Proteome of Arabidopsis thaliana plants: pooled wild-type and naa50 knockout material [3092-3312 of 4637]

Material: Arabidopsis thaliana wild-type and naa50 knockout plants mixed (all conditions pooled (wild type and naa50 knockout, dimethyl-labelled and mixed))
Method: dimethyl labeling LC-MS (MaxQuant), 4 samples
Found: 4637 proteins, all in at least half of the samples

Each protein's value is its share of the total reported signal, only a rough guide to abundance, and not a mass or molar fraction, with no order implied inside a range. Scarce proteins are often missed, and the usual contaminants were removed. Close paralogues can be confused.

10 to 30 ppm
ABCG11 (ABC transporter G family member 11); ACER (Alkaline ceramidase); AHASS2 (Acetolactate synthase small subunit 2, chloroplastic); AIR3 (Subtilisin-like protease SBT5.3); ALB4 (ALBINO3-like protein 1, chloroplastic); ALDH2B7 (Aldehyde dehydrogenase family 2 member B7, mitochondrial); AMT2 (Ammonium transporter 2); ARF3 (ADP-ribosylation factor 3); At1g03140 (Pre-mRNA-splicing factor 18); At1g04970 (Putative BPI/LBP family protein At1g04970); At1g09870 (Multiple inositol polyphosphate phosphatase 1); At1g33680 (KH domain-containing protein); At1g35420 (Carboxymethylenebutenolidase homolog); At1g49740 ((thale cress) hypothetical protein); At1g64430 (AT1G64430 protein); At1g70570 (Anthranilate phosphoribosyltransferase); At1g77122 (At1g77122); At2g20920 ((thale cress) hypothetical protein); At2g27140 (At2g27140); At2g27290 (At2g27290); At2g34160 (Uncharacterized protein At2g34160).
At2g35605 ((thale cress) hypothetical protein); At2g44310 ((thale cress) hypothetical protein); At3g05180 (GDSL esterase/lipase At3g05180); At3g07300 (Translation initiation factor eIF2B subunit beta); AT3G07480.1; AT3G12080 (embryo defective 2738); At3g12650 (Transmembrane protein); AT3G23570.3; At3g53980 ((thale cress) hypothetical protein); At4g11175 (Translation initiation factor IF-1, chloroplastic); At4g23500 (Pectin lyase-like superfamily protein); At4g26860 (Pyridoxal phosphate homeostasis protein); At4g38225 (Glycerol kinase); At5g12940 (Leucine-rich repeat-containing N-terminal plant-type domain-containing protein); At5g15610 (Uncharacterized protein At5g15610); At5g16810 (Protein kinase domain-containing protein); At5g17010 (D-xylose-proton symporter-like 2); At5g41770 (Crooked neck protein, putative / cell cycle protein); At5g42250 (Alcohol dehydrogenase-like 7); At5g44390 (Berberine bridge enzyme-like 25); At5g57460 (AT5G57460 protein).
At5g61820 (Stress up-regulated Nod 19 protein); BETAA-AD (Beta-adaptin-like protein A); BSK3/BSK4 (Serine/threonine-protein kinase BSK3); CBC2/CBC1 (Serine/threonine-protein kinase 52); CK1 (Probable choline kinase 1); CLPF (Clp protease adapter protein ClpF, chloroplastic); CML12 (Calmodulin-like protein 12); COG4 (Conserved oligomeric Golgi complex subunit 4); CPK29 (Calcium-dependent protein kinase 29); CSN2 (COP9 signalosome complex subunit 2); CYP20-1 (Peptidyl-prolyl cis-trans isomerase CYP20-1); CYP71 (Peptidyl-prolyl cis-trans isomerase CYP71); ECH (Golgi apparatus membrane protein-like protein ECHIDNA); FACE1 (CAAX prenyl protease 1 homolog); FHY1 (Flavin mononucleotide hydrolase 1, chloroplatic); FSD3 (Superoxide dismutase [Fe] 3, chloroplastic); HMGCL (Hydroxymethylglutaryl-CoA lyase, mitochondrial); HSP70-15 (Heat shock 70 kDa protein 15); HST (Shikimate O-hydroxycinnamoyltransferase); ILL4 (IAA-amino acid hydrolase ILR1-like 4); LAC7 (Laccase-7).
LACS1 (Long chain acyl-CoA synthetase 1); LCB1 (Long chain base biosynthesis protein 1); MAP1A (Methionine aminopeptidase 1A); MSSP2 (Monosaccharide-sensing protein 2); NLP2 (Deaminated glutathione amidase, chloroplastic/cytosolic); NRAMP4 (Metal transporter Nramp4); PER42 (Peroxidase 42); PFD5 (Prefoldin subunit 5); PFD6 (Prefoldin subunit 6); PLT5 (Polyol transporter 5); PPCS1/PPCS2 (Phosphopantothenate--cysteine ligase 1); PRMT11 (Protein arginine N-methyltransferase 1.1); PYD3 (Beta-ureidopropionase); RNU1 (U1 small nuclear ribonucleoprotein 70 kDa); RPL34C (Large ribosomal subunit protein eL34x); RRP5 (rRNA biogenesis protein RRP5); SAC7 (Phosphoinositide phosphatase SAC7); SBT1.3 (Subtilisin-like protease SBT1.3); SCD1 (DENN domain and WD repeat-containing protein SCD1); SG1 (protein SLOW GREEN 1, chloroplastic); SS2 (Starch synthase 2, chloroplastic/amyloplastic).
STY8/STY17 (Serine/threonine-protein kinase STY8); TIC32 (Short-chain dehydrogenase TIC 32, chloroplastic); TTM3 (Triphosphate tunnel metalloenzyme 3); UBA2C (UBP1-associated protein 2C); UGT80A2 (Sterol 3-beta-glucosyltransferase UGT80A2); VPS51 (Vacuolar protein sorting-associated protein 51 homolog); WAT1 (Protein WALLS ARE THIN 1); ycf2-A (Protein Ycf2).

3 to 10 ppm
ABCB29 (ABC transporter B family member 29, chloroplastic); ABCC2 (ABC transporter D family member 2, chloroplastic); AGM1 (Arabinogalactan O-methyltransferase 1); AMT1-1 (Ammonium transporter 1 member 1); AP2M (AP-2 complex subunit mu); At1g11930 (Pyridoxal phosphate homeostasis protein); At1g16790 (At1g16790); At1g21900 (Transmembrane emp24 domain-containing protein p24delta5); At1g22750 (Transmembrane protein); At1g30910 (MOSC domain-containing protein); At1g43910 (AAA-ATPase At1g43910); At1g52730 (Serine-threonine kinase receptor-associated protein); At1g53120 (RNA-binding S4 domain-containing protein); At1g55090 (Glutamine-dependent NAD(+) synthetase); At1g63390/At1g62600 (Putative flavin-containing monooxygenase FMO GS-OX-like 11); At1g64650 (Molybdate-anion transporter); At1g65270 (ER membrane protein complex subunit 10); AT1G65540.3 (leucine zipper-EF-hand-containing transmembrane protein 2); At1g71480 (Nuclear transport factor 2 (NTF2) family protein); At1g78915 (At1g78915); At2g26210 (Uncharacterized protein At2g26210); At2g39960 (Signal peptidase complex subunit 2); At2g43235 (Phosphoribosylformylglycinamidine synthase); At2g43780 (At2g43780/F18O19.11); At2g44210 (At2g44210/F4I1.2).
At3g01920 (Threonylcarbamoyl-AMP synthase); At3g03330 (AT3g03330/T21P5_25); At3g06530 (Uncharacterized protein At3g06530); At3g07660 (Flocculation protein (DUF1296)); AT3G07720.1; At3g16850 (Pectin lyase-like superfamily protein); At3g18790 ((thale cress) hypothetical protein); At3g19240 (Dem protein); At3g23620 (Ribosome production factor 2 homolog); At3g24570 (Peroxisomal membrane 22 kDa (Mpv17/PMP22) family protein); At3g46220 (E3 UFM1-protein ligase 1 homolog); At3g51730 (Pulmonary surfactant-associated protein B); At3g60450 (Phosphoglycerate mutase family protein); At3g63540 (Thylakoid lumenal 19 kDa protein, chloroplastic); At4g02725 (At4g02725); At4g08310 (AT4G08310 protein); At4g18930 (Cyclic phosphodiesterase); At4g31460 (Large ribosomal subunit protein bL28m); At4g32610 (Copper ion binding protein); At4g36945 (PI-PLC X domain-containing protein At5g67130); AT4G38810.2; At4g40020 (Myosin heavy chain-related protein); AT5G05480.1; At5g59540 (1-aminocyclopropane-1-carboxylate oxidase homolog 12); At5g64130 ((thale cress) hypothetical protein).
AT5G66860.1; ATS3A (Embryo-specific protein ATS3A); BCAT4 (Methionine aminotransferase BCAT4); BOB1 (Protein BOBBER 1); BPG2 (GTP-binding protein BRASSINAZOLE INSENSITIVE PALE GREEN 2, chloroplastic); BXL5 (Probable beta-D-xylosidase 5); CBP60B (Calmodulin-binding protein 60 B); CID11 (Polyadenylate-binding protein-interacting protein 11); COG7 (Conserved oligomeric Golgi complex subunit 7); CRTISO (Prolycopene isomerase, chloroplastic); CRYD (Cryptochrome DASH, chloroplastic/mitochondrial); CSP3 (Cold shock domain-containing protein 3); CuAOgamma2 (Amine oxidase [copper-containing] gamma 2); CYB561A (Transmembrane ascorbate ferrireductase 1); CYP89A9 (Cytochrome P450 89A9); DAD1 (Dolichyl-diphosphooligosaccharide--protein glycosyltransferase subunit DAD1); DIT2-2 (Dicarboxylate transporter 2.2, chloroplastic); EIF(ISO)4G2 (Eukaryotic translation initiation factor isoform 4G-2); EIF2A (Eukaryotic translation initiation factor 2 subunit alpha); EMB2731 (ER membrane protein complex subunit 8/9 homolog); EPSIN1 (Clathrin interactor EPSIN 1); FAHD1/FAHD2 (Oxaloacetate tautomerase FAHD1, mitochondrial); FLA18/FLA17 (Fasciclin-like arabinogalactan protein 18); FSD2 (Superoxide dismutase [Fe] 2, chloroplastic); FTSHI5 (Probable inactive ATP-dependent zinc metalloprotease FTSHI 5, chloroplastic).
GGR (Heterodimeric geranylgeranyl pyrophosphate synthase small subunit, chloroplastic); IMDH1 (3-isopropylmalate dehydrogenase 1, chloroplastic); IMPDH (Inosine-5'-monophosphate dehydrogenase 1); JAL4 (Jacalin-related lectin 4); KOC1 (Protein KINASE OF THE OUTER CHLOROPLAST MEMBRANE 1); LSG1-2/LSG1-1 (GTPase LSG1-2); LYM1 (LysM domain-containing GPI-anchored protein 1); MBS2 (Protein METHYLENE BLUE SENSITIVITY 2); MES16 (pFDCC methylesterase MES16); MGD1 (Monogalactosyldiacylglycerol synthase 1, chloroplastic); MORF6/MORF5 (Multiple organellar RNA editing factor 6, mitochondrial); MOS4 (Pre-mRNA-splicing factor SPF27 homolog); MRS2-11 (Magnesium transporter MRS2-11, chloroplastic); MSSP1 (Monosaccharide-sensing protein 1); NCBP (Eukaryotic translation initiation factor NCBP); NPF6.4 (Protein NRT1/ PTR FAMILY 6.4); OPT3 (Oligopeptide transporter 3); P58IPK (DnaJ protein P58IPK homolog); PAL3 (Phenylalanine ammonia-lyase 3); PAS2 (Very-long-chain (3R)-3-hydroxyacyl-CoA dehydratase PASTICCINO 2); PBB2 (Proteasome subunit beta type-7-B); PDCB1 (PLASMODESMATA CALLOSE-BINDING PROTEIN 1); PDP3 (PWWP domain-containing protein 3); PDR2 (Probable manganese-transporting ATPase PDR2); POLIA (DNA polymerase I A, chloroplastic/mitochondrial).
PTAC5 (Protein disulfide isomerase pTAC5, chloroplastic); PTP1 (Protein-tyrosine-phosphatase PTP1); PUB1 (Probable ubiquitin conjugation factor E4); PUP18 (Probable purine permease 18); RAD23C (Ubiquitin receptor RAD23c); RAE1 (Protein RAE1); RH22 (DEAD-box ATP-dependent RNA helicase 22); RH39 (DEAD-box ATP-dependent RNA helicase 39); RH5 (DEAD-box ATP-dependent RNA helicase 5); RIN1 (RuvB-like protein 1); SDF2 (Stromal cell-derived factor 2-like protein); SEC23B (Protein transport protein SEC23 B); SPT6 (Transcription elongation factor SPT6 homolog); SRK2D/SRK2E/SRK2I (Serine/threonine-protein kinase SRK2D); SSL10 (Protein STRICTOSIDINE SYNTHASE-LIKE 10); SUS6 (Sucrose synthase 6); SYP122 (Syntaxin-122); TDX (TPR repeat-containing thioredoxin TDX); TET3 (Tetraspanin-3); TIM17-2 (Mitochondrial import inner membrane translocase subunit TIM17-2); TMN7/TMN6 (Transmembrane 9 superfamily member 7); TRS120 (Trafficking protein particle complex II-specific subunit 120 homolog); TTL (Uric acid degradation bifunctional protein TTL); TYRAAT2 (Arogenate dehydrogenase 2, chloroplastic); UGT71B7 (UDP-glycosyltransferase 71B7).
UREG (Urease accessory protein G); VCL1 (Protein VACUOLELESS1); VPS11 (Vacuolar protein-sorting-associated protein 11 homolog); YIP4B (Protein YIP4b).